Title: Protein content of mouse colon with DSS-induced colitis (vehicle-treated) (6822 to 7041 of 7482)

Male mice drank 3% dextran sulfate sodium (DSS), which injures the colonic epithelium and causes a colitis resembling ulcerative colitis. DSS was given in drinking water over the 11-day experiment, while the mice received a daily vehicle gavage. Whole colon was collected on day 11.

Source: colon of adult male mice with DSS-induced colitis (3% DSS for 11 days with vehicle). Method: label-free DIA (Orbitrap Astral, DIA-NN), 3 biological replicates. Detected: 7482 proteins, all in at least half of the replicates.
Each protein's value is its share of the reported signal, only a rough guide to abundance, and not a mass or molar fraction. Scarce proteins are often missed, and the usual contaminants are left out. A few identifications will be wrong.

6822. Vps54 (Vacuolar protein sorting-associated protein 54) [Q5SPW0]: 1.1 ppm
6823. Gfod2 (Glucose-fructose oxidoreductase domain-containing protein 2) [Q9CYH5]: 1.1 ppm
6824. Brd7 (Bromodomain-containing protein 7) [O88665]: 1.1 ppm
6825. Osbpl1a (Oxysterol-binding protein-related protein 1) [Q91XL9]: 1.1 ppm, detected in 2 of 3
6826. Metap1d (Methionine aminopeptidase 1D, mitochondrial) [Q9CPW9]: 1.1 ppm
6827. Plxdc2 (Plexin domain-containing protein 2) [Q9DC11]: 1.1 ppm, detected in 2 of 3
6828. Polr3f (DNA-directed RNA polymerase III subunit RPC6) [Q921X6]: 1.1 ppm
6829. Ddx51 (ATP-dependent RNA helicase DDX51) [Q6P9R1]: 1.1 ppm
6830. Utp11 (Probable U3 small nucleolar RNA-associated protein 11) [Q9CZJ1]: 1.1 ppm
6831. Lrrc32 (Transforming growth factor beta activator LRRC32) [G3XA59]: 1.1 ppm
6832. Nfya (Nuclear transcription factor Y subunit alpha) [P23708]: 1.1 ppm
6833. Cradd (Death domain-containing protein CRADD) [O88843]: 1.1 ppm
6834. Ccdc126 (Coiled-coil domain-containing protein 126) [Q8BIS8]: 1.1 ppm, detected in 2 of 3
6835. Apol9a (Apol9a protein) [Q8VDU3]: 1.1 ppm, detected in 2 of 3
6836. Scimp (SLP adapter and CSK-interacting membrane protein) [Q3UU41]: 1.1 ppm
6837. Gcnt2 (Glucosaminyl (N-acetyl) transferase 2, I-branching enzyme) [Q7TPQ8]: 1.1 ppm
6838. Ankrd49 (Ankyrin repeat domain-containing protein 49) [Q8VE42]: 1.1 ppm, detected in 2 of 3
6839. Tank (TRAF family member-associated NF-kappa-B activator) [P70347]: 1.1 ppm
6840. Gse1 (Genetic suppressor element 1) [Q3U3C9]: 1.1 ppm, detected in 2 of 3
6841. Map4k1 (Mitogen-activated protein kinase kinase kinase kinase 1) [P70218]: 1.1 ppm
6842. Fastkd2 (FAST kinase domain-containing protein 2, mitochondrial) [Q922E6]: 1.1 ppm
6843. Fam83f (Protein FAM83F) [Q3UKU4]: 1.1 ppm, detected in 2 of 3
6844. Txnrd3 (Thioredoxin reductase 3) [Q99MD6]: 1.1 ppm
6845. Osbpl3 (Oxysterol-binding protein) [D3YTT6]: 1 ppm
6846. Stk16 (Serine/threonine-protein kinase 16) [O88697]: 1 ppm
6847. Nr2f2 (COUP transcription factor 2) [P43135]: 1 ppm
6848. Lrmda (Leucine-rich melanocyte differentiation-associated protein) [Q9D9B4]: 1 ppm
6849. Nsrp1 (Nuclear speckle splicing regulatory protein 1) [Q5NCR9]: 1 ppm
6850. Map3k3 (Mitogen-activated protein kinase kinase kinase 3) [Q61084]: 1 ppm
6851. Polr1b (DNA-directed RNA polymerase I subunit RPA2) [P70700]: 1 ppm
6852. Hif1an (Hypoxia-inducible factor 1-alpha inhibitor) [Q8BLR9]: 1 ppm
6853. Exosc3 (Exosome complex component RRP40) [Q7TQK4]: 1 ppm
6854. Smg7 (Nonsense-mediated mRNA decay factor SMG7) [Q5RJH6]: 1 ppm
6855. Mpp2 (MAGUK p55 subfamily member 2) [Q9WV34]: 1 ppm, detected in 2 of 3
6856. Herpud1 (Homocysteine-responsive endoplasmic reticulum-resident ubiquitin-like domain member 1 protein) [Q9JJK5]: 1 ppm
6857. Sh3bp5l (SH3 domain-binding protein 5-like) [Q99LH9]: 1 ppm, detected in 2 of 3
6858. Vnn1 (Pantetheinase) [Q9Z0K8]: 1 ppm
6859. Tmcc1 (Transmembrane and coiled-coil domains protein 1) [Q69ZZ6]: 1 ppm
6860. Clasrp (CLK4-associating serine/arginine rich protein) [Q8CFC7]: 1 ppm, detected in 2 of 3
6861. Phc3 (Polyhomeotic-like protein 3) [Q8CHP6]: 1 ppm
6862. Dck (Deoxycytidine kinase) [P43346]: 1 ppm
6863. Slc7a7 (Y+L amino acid transporter 1) [Q9Z1K8]: 1 ppm
6864. Iqgap3 (IQ motif containing GTPase activating protein 3) [F8VQ29]: 0.99 ppm
6865. Vangl1 (Vang-like protein 1) [Q80Z96]: 0.98 ppm
6866. B3GNT2 (N-acetyllactosaminide beta-1,3-N-acetylglucosaminyltransferase 2) [Q9Z222]: 0.98 ppm
6867. Maged2 (MAGE family member D2) [Q9ER67]: 0.98 ppm
6868. Ptprm (Receptor-type tyrosine-protein phosphatase mu) [P28828]: 0.97 ppm
6869. Pias1 (E3 SUMO-protein ligase PIAS1) [O88907]: 0.97 ppm
6870. Gm28778 (N(6)-L-threonylcarbamoyladenine synthase) [A0A087WSK7]: 0.97 ppm, detected in 2 of 3
6871. Echdc3 (Enoyl-CoA hydratase domain-containing protein 3, mitochondrial) [Q9D7J9]: 0.97 ppm
6872. Katna1 (Katanin p60 ATPase-containing subunit A1) [Q9WV86]: 0.97 ppm
6873. Adcy5 (Adenylate cyclase type 5) [P84309]: 0.96 ppm
6874. Clec2h (C-type lectin domain family 2 member H) [Q8C1T8]: 0.96 ppm
6875. Pacsin1 (Protein kinase C and casein kinase substrate in neurons protein 1) [Q61644]: 0.96 ppm
6876. Senp1 (Sentrin-specific protease 1) [P59110]: 0.96 ppm, detected in 2 of 3
6877. Arhgap10 (Rho GTPase-activating protein 10) [Q6Y5D8]: 0.95 ppm
6878. Usp33 (Ubiquitin carboxyl-terminal hydrolase 33) [Q8R5K2]: 0.95 ppm, detected in 2 of 3
6879. Cox4i2 (Cytochrome c oxidase subunit 4 isoform 2, mitochondrial) [Q91W29]: 0.95 ppm
6880. Tmprss2 (Transmembrane protease serine 2) [Q9JIQ8]: 0.95 ppm
6881. Rnd3 (Rho-related GTP-binding protein RhoE) [P61588]: 0.95 ppm, detected in 2 of 3
6882. Fchsd1 (F-BAR and double SH3 domains protein 1) [Q6PFY1]: 0.95 ppm, detected in 2 of 3
6883. Abca7 (ATP-binding cassette sub-family A member 7) [Q91V24]: 0.94 ppm
6884. Ncoa7 (Nuclear receptor coactivator 7) [Q6DFV7]: 0.94 ppm
6885. Crlf2 (Cytokine receptor-like factor 2) [Q8CII9]: 0.93 ppm
6886. Ptprd (Receptor-type tyrosine-protein phosphatase delta) [Q64487]: 0.93 ppm, detected in 2 of 3
6887. Slc2a13 (Proton myo-inositol cotransporter) [Q3UHK1]: 0.93 ppm
6888. Naa16 (N-alpha-acetyltransferase 16, NatA auxiliary subunit) [Q9DBB4]: 0.93 ppm
6889. Znf330 (Zinc finger protein 330) [Q922H9]: 0.92 ppm, detected in 2 of 3
6890. Atp2c2 (Calcium-transporting ATPase type 2C member 2) [A7L9Z8]: 0.92 ppm
6891. Mertk (Tyrosine-protein kinase Mer) [Q60805]: 0.92 ppm, detected in 2 of 3
6892. Tubgcp4 (Gamma-tubulin complex component 4) [Q9D4F8]: 0.92 ppm
6893. Ube2j2 (Ubiquitin-conjugating enzyme E2 J2) [Q6P073]: 0.92 ppm
6894. Srcap (Snf2-related CREBBP activator protein) [A0A087WNL7]: 0.92 ppm
6895. Zer1 (Protein zer-1 homolog) [Q80ZJ6]: 0.91 ppm
6896. Cks2 (Cyclin-dependent kinases regulatory subunit 2) [P56390]: 0.91 ppm, detected in 2 of 3
6897. Ldlrap1 (Low density lipoprotein receptor adapter protein 1) [Q8C142]: 0.91 ppm
6898. Ap3m2 (AP-3 complex subunit mu-2) [Q8R2R9]: 0.9 ppm
6899. Shroom2 (Protein Shroom2) [A2ALU4]: 0.9 ppm
6900. Wdr81 (WD repeat-containing protein 81) [Q5ND34]: 0.9 ppm
6901. Vamp1 (Vesicle-associated membrane protein 1) [Q62442]: 0.9 ppm, detected in 2 of 3
6902. Ncaph2 (Condensin-2 complex subunit H2) [Q8BSP2]: 0.9 ppm
6903. Ang (Angiogenin) [P21570]: 0.89 ppm
6904. Lix1l (LIX1-like protein) [Q8BQ89]: 0.89 ppm
6905. Tusc2 (Tumor suppressor candidate 2) [Q9WVF8]: 0.88 ppm
6906. Cdr2l (Cerebellar degeneration-related protein 2-like) [A2A6T1]: 0.88 ppm
6907. Capn9 (Calpain-9) [Q9D805]: 0.88 ppm
6908. Tmem177 (Transmembrane protein 177) [Q8BPE4]: 0.88 ppm
6909. Hfe (Hereditary hemochromatosis protein homolog) [P70387]: 0.88 ppm
6910. Cadps (Calcium-dependent secretion activator 1) [Q80TJ1]: 0.87 ppm
6911. Sarg (Specifically androgen-regulated gene protein) [Q8BI29]: 0.87 ppm
6912. Mttp (Microsomal triglyceride transfer protein large subunit) [O08601]: 0.87 ppm
6913. Ncapg2 (Condensin-2 complex subunit G2) [Q6DFV1]: 0.86 ppm
6914. Znf148 (Zinc finger protein 148) [Q61624]: 0.86 ppm
6915. Rassf6 (Ras association domain-containing protein 6) [Q80UQ2]: 0.86 ppm
6916. Cd5l (CD5 antigen-like) [Q9QWK4]: 0.85 ppm
6917. Tvp23b (Golgi apparatus membrane protein TVP23 homolog B) [Q9D8T4]: 0.85 ppm, detected in 2 of 3
6918. B3galt4 (Beta-1,3-galactosyltransferase 4) [Q9Z0F0]: 0.84 ppm
6919. Q9CRC3 (UPF0235 protein C15orf40 homolog): 0.84 ppm
6920. Lrsam1 (E3 ubiquitin-protein ligase LRSAM1) [Q80ZI6]: 0.84 ppm
6921. Phf10 (PHD finger protein 10) [Q9D8M7]: 0.83 ppm
6922. Rxrb (Retinoic acid receptor RXR-beta) [P28704]: 0.83 ppm
6923. Ltbp1 (Latent-transforming growth factor beta-binding protein 1) [Q8CG19]: 0.83 ppm
6924. Ccdc9b (Coiled-coil domain-containing protein 9B) [A3KGF9]: 0.83 ppm, detected in 2 of 3
6925. Lyrm2 (LYR motif-containing protein 2) [Q8R033]: 0.82 ppm, detected in 2 of 3
6926. Cand2 (Cullin-associated NEDD8-dissociated protein 2) [Q6ZQ73]: 0.82 ppm, detected in 2 of 3
6927. Gabpb2 (GA-binding protein subunit beta-2) [P81069]: 0.82 ppm, detected in 2 of 3
6928. Tmem259 (Membralin) [Q8CIV2]: 0.82 ppm
6929. Rogdi (Protein rogdi homolog) [Q3TDK6]: 0.81 ppm
6930. Robo2 (Roundabout homolog 2) [Q7TPD3]: 0.81 ppm
6931. Rps19bp1 (Active regulator of SIRT1) [Q8C6B9]: 0.81 ppm
6932. Dop1a (Protein DOP1A) [Q8BL99]: 0.81 ppm
6933. Utp25 (U3 small nucleolar RNA-associated protein 25 homolog) [Q8BTT6]: 0.8 ppm
6934. Rgl2 (Ral guanine nucleotide dissociation stimulator-like 2) [Q61193]: 0.8 ppm
6935. Dph7 (Diphthine methyltransferase) [Q9CYU6]: 0.79 ppm, detected in 2 of 3
6936. Ino80 (Chromatin-remodeling ATPase INO80) [Q6ZPV2]: 0.79 ppm
6937. Foxred1 (FAD-dependent oxidoreductase domain-containing protein 1) [Q3TQB2]: 0.79 ppm
6938. Ubap1 (Ubiquitin-associated protein 1) [Q8BH48]: 0.79 ppm
6939. Cracr2a (EF-hand calcium-binding domain-containing protein 4B) [Q3UP38]: 0.79 ppm
6940. Ddx19b (RNA helicase) [Q8BZY3]: 0.79 ppm
6941. Fxyd5 (FXYD domain-containing ion transport regulator 5) [P97808]: 0.79 ppm
6942. Abcd4 (Lysosomal cobalamin transporter ABCD4) [O89016]: 0.78 ppm
6943. Cmklr1 (Chemerin-like receptor 1) [P97468]: 0.78 ppm, detected in 2 of 3
6944. Timp2 (Metalloproteinase inhibitor 2) [P25785]: 0.78 ppm
6945. Rmnd1 (Required for meiotic nuclear division protein 1 homolog) [Q8CI78]: 0.78 ppm, detected in 2 of 3
6946. Rims1 (Regulating synaptic membrane exocytosis protein 1) [Q99NE5]: 0.78 ppm, detected in 2 of 3
6947. Mctp2 (Multiple C2 and transmembrane domain-containing protein 2) [Q5RJH2]: 0.78 ppm
6948. Selenbp2 (Methanethiol oxidase) [A0A0R4J135]: 0.78 ppm
6949. Mocos (Molybdenum cofactor sulfurase) [Q14CH1]: 0.78 ppm
6950. Clcn4 (H(+)/Cl(-) exchange transporter 4) [Q61418]: 0.78 ppm
6951. Klhl42 (Kelch-like protein 42) [Q8BFQ9]: 0.77 ppm
6952. Arrdc1 (Arrestin domain-containing protein 1) [Q99KN1]: 0.77 ppm
6953. Spen (Spen family transcription repressor) [A2ADB0]: 0.77 ppm
6954. Tacc3 (Transforming acidic coiled-coil-containing protein 3) [Q9JJ11]: 0.77 ppm
6955. Spon2 (Spondin-2) [Q8BMS2]: 0.77 ppm
6956. Reps2 (RalBP1-associated Eps domain-containing protein 2) [Q80XA6]: 0.77 ppm
6957. Sde2 (Splicing regulator SDE2) [Q8K1J5]: 0.76 ppm
6958. Yju2 (Splicing factor YJU2) [Q9D6J3]: 0.76 ppm, detected in 2 of 3
6959. Stbd1 (Starch-binding domain-containing protein 1) [Q8C7E7]: 0.76 ppm, detected in 2 of 3
6960. Dhps (Deoxyhypusine synthase) [Q3TXU5]: 0.76 ppm, detected in 2 of 3
6961. Arhgap15 (Rho GTPase-activating protein 15) [Q811M1]: 0.76 ppm
6962. D630039A03Rik (RIKEN cDNA D630039A03 gene) [Q8K0M7]: 0.75 ppm, detected in 2 of 3
6963. Rab3il1 (Guanine nucleotide exchange factor for Rab-3A) [Q8VDV3]: 0.75 ppm
6964. Arnt (Aryl hydrocarbon receptor nuclear translocator) [P53762]: 0.75 ppm, detected in 2 of 3
6965. Gpt2 (Alanine aminotransferase 2) [Q8BGT5]: 0.75 ppm
6966. Zeb2 (Zinc finger E-box-binding homeobox 2) [Q9R0G7]: 0.75 ppm
6967. Il36g (Interleukin-36 gamma) [Q8R460]: 0.75 ppm
6968. Hoga1 (4-hydroxy-2-oxoglutarate aldolase, mitochondrial) [Q9DCU9]: 0.74 ppm
6969. Hnf1a (Hepatocyte nuclear factor 1-alpha) [P22361]: 0.74 ppm
6970. Ift20 (Intraflagellar transport protein 20 homolog) [Q61025]: 0.74 ppm
6971. Tmem168 (Transmembrane protein 168) [Q91VX9]: 0.74 ppm
6972. Dhx57 (Putative ATP-dependent RNA helicase DHX57) [Q6P5D3]: 0.74 ppm, detected in 2 of 3
6973. Rilpl2 (RILP-like protein 2) [Q99LE1]: 0.73 ppm, detected in 2 of 3
6974. Ttc22 (Tetratricopeptide repeat protein 22) [Q8C159]: 0.73 ppm, detected in 2 of 3
6975. Itpka (Inositol-trisphosphate 3-kinase A) [Q8R071]: 0.73 ppm
6976. Mrps18c (Small ribosomal subunit protein bS18m) [Q8R2L5]: 0.73 ppm, detected in 2 of 3
6977. Leng9 (Leukocyte receptor cluster member 9) [Q8BTN6]: 0.73 ppm
6978. Il4r (Interleukin-4 receptor subunit alpha) [P16382]: 0.73 ppm
6979. Lag3 (Lymphocyte activation gene 3 protein) [Q61790]: 0.73 ppm, detected in 2 of 3
6980. Kansl3 (KAT8 regulatory NSL complex subunit 3) [A2RSY1]: 0.73 ppm
6981. Ddx10 (Probable ATP-dependent RNA helicase DDX10) [Q80Y44]: 0.73 ppm
6982. Zcchc2 (Zinc finger CCHC domain-containing protein 2) [Q69ZB8]: 0.72 ppm, detected in 2 of 3
6983. Extl3 (Exostosin-like 3) [Q9WVL6]: 0.72 ppm, detected in 2 of 3
6984. Atad2 (ATPase family, AAA domain containing 2) [G3X963]: 0.72 ppm, detected in 2 of 3
6985. Stambpl1 (AMSH-like protease) [Q76N33]: 0.72 ppm, detected in 2 of 3
6986. Sardh (Sarcosine dehydrogenase, mitochondrial) [Q99LB7]: 0.72 ppm
6987. Foxd2 (Forkhead box protein D2) [O35392]: 0.72 ppm
6988. Alg14 (UDP-N-acetylglucosamine transferase subunit ALG14) [Q9D081]: 0.71 ppm
6989. Nudt22 (Uridine diphosphate glucose pyrophosphatase NUDT22) [Q9DD16]: 0.71 ppm, detected in 2 of 3
6990. C2cd2 (C2 domain-containing protein 2) [E9Q3C1]: 0.71 ppm
6991. Lrrc41 (Leucine-rich repeat-containing protein 41) [Q8K1C9]: 0.71 ppm
6992. Liph (Lipase member H) [Q8CIV3]: 0.71 ppm, detected in 2 of 3
6993. Mmp19 (Matrix metalloproteinase-19) [Q9JHI0]: 0.71 ppm
6994. Ldb1 (LIM domain-binding protein 1) [P70662]: 0.71 ppm
6995. Slc35g1 (Solute carrier family 35 member G1) [Q8BY79]: 0.71 ppm
6996. Arid4a (AT-rich interactive domain-containing protein 4A) [F8VPQ2]: 0.7 ppm
6997. Ppm1l (Protein phosphatase 1L) [Q8BHN0]: 0.7 ppm
6998. Gas1 (Growth arrest-specific protein 1) [Q01721]: 0.7 ppm, detected in 2 of 3
6999. Tasor (Protein TASOR) [Q69ZR9]: 0.7 ppm
7000. Ing4 (Inhibitor of growth protein 4) [Q8C0D7]: 0.69 ppm, detected in 2 of 3
7001. Znf106 (Zinc finger protein 106) [O88466]: 0.69 ppm, detected in 2 of 3
7002. Kctd12b (Potassium channel tetramerisation domain containing 12b) [Q8C7J6]: 0.69 ppm
7003. Zfyve16 (Zinc finger FYVE domain-containing protein 16) [Q80U44]: 0.69 ppm
7004. Fbxo2 (F-box only protein 2) [Q80UW2]: 0.69 ppm
7005. Nfatc1 (Nuclear factor of activated T cells, cytoplasmic, calcineurin dependent 1) [B5B2N2]: 0.69 ppm, detected in 2 of 3
7006. Lipt2 (Octanoyl-[acyl-carrier-protein]:protein N-octanoyltransferase LIPT2, mitochondrial) [Q9D009]: 0.69 ppm, detected in 2 of 3
7007. Clcn3 (H(+)/Cl(-) exchange transporter 3) [P51791]: 0.68 ppm
7008. Gins1 (DNA replication complex GINS protein PSF1) [Q9CZ15]: 0.68 ppm, detected in 2 of 3
7009. Faim (Fas apoptotic inhibitory molecule 1) [Q9WUD8]: 0.68 ppm, detected in 2 of 3
7010. Zwint (Outer kinetochore KNL1 complex subunit ZWINT) [Q9CQU5]: 0.67 ppm
7011. Q9CWU4 (UPF0690 protein C1orf52 homolog): 0.67 ppm
7012. Pdzk1ip1 (PDZK1-interacting protein 1) [Q9CQH0]: 0.67 ppm
7013. Usp40 (Ubiquitin carboxyl-terminal hydrolase 40) [Q8BWR4]: 0.67 ppm
7014. Mak16 (Protein MAK16 homolog) [Q8BGS0]: 0.66 ppm
7015. Asf1b (Histone chaperone ASF1B) [Q9DAP7]: 0.66 ppm
7016. Kidins220 (Kinase D-interacting substrate 220) [A0A1Y7VME9]: 0.66 ppm
7017. Slc22a23 (Solute carrier family 22 member 23) [Q3UHH2]: 0.66 ppm, detected in 2 of 3
7018. Oxld1 (Oxidoreductase-like domain-containing protein 1) [Q9CR10]: 0.66 ppm, detected in 2 of 3
7019. Gnptab (N-acetylglucosamine-1-phosphotransferase subunits alpha/beta) [Q69ZN6]: 0.65 ppm, detected in 2 of 3
7020. Klhl2 (Kelch-like protein 2) [Q8JZP3]: 0.65 ppm, detected in 2 of 3
7021. Chac2 (Putative glutathione-specific gamma-glutamylcyclotransferase 2) [Q9CQG1]: 0.65 ppm
7022. Alg13 (UDP-N-acetylglucosamine transferase subunit ALG13) [Q9D8C3]: 0.65 ppm
7023. Ipmk (Inositol polyphosphate multikinase) [Q7TT16]: 0.65 ppm
7024. Cdh19 (Cadherin 19, type 2) [E9Q3A7]: 0.64 ppm
7025. Pdcd7 (Programmed cell death 7) [Q3U2X6]: 0.64 ppm
7026. Khnyn (Protein KHNYN) [Q80U38]: 0.64 ppm
7027. Atg9a (Autophagy-related protein 9A) [Q68FE2]: 0.64 ppm
7028. Coil (Coilin) [Q5SU73]: 0.63 ppm
7029. Znf219 (Zinc finger protein 219) [Q6IQX8]: 0.63 ppm, detected in 2 of 3
7030. Ppcdc (Phosphopantothenoylcysteine decarboxylase) [Q8BZB2]: 0.63 ppm
7031. Rrad (GTP-binding protein RAD) [O88667]: 0.62 ppm
7032. Pik3cg (Phosphatidylinositol 4,5-bisphosphate 3-kinase catalytic subunit gamma isoform) [Q9JHG7]: 0.62 ppm
7033. Clec6a (C-type lectin domain family 6 member A) [Q9JKF4]: 0.62 ppm
7034. Tfb2m (Dimethyladenosine transferase 2, mitochondrial) [Q3TL26]: 0.62 ppm, detected in 2 of 3
7035. Atg4a (Cysteine protease ATG4A) [Q8C9S8]: 0.61 ppm, detected in 2 of 3
7036. Mcub (Calcium uniporter regulatory subunit MCUb, mitochondrial) [Q810S1]: 0.61 ppm, detected in 2 of 3
7037. Ercc1 (DNA excision repair protein ERCC-1) [P07903]: 0.61 ppm, detected in 2 of 3
7038. Inpp5k (Inositol polyphosphate 5-phosphatase K) [Q8C5L6]: 0.6 ppm
7039. Tp53bp2 (Apoptosis-stimulating of p53 protein 2) [Q8CG79]: 0.6 ppm
7040. Atn1 (Atrophin-1) [O35126]: 0.6 ppm, detected in 2 of 3
7041. Cyp39a1 (24-hydroxycholesterol 7-alpha-hydroxylase) [Q9JKJ9]: 0.6 ppm